## Alpha-soluble NSF attachment protein (VIT_13s0067g02210) in Vitis vinifera

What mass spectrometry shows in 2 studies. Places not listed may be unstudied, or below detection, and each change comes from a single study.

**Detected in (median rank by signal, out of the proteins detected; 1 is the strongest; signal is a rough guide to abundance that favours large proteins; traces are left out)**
- leaf petiole	rank 2600 of 3900 (1 study)
- leaf petiole (Vitis vinifera with Grapevine red blotch virus)	rank 2800 of 4000 (1 study)

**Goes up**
- berry mesocarp of Niagara Rosada grapevine; post-veraison vs pre-veraison: 1.6-fold (n=3)
- berry mesocarp of Niagara Rosada grapevine; post-veraison vs veraison: 1.9-fold (n=3)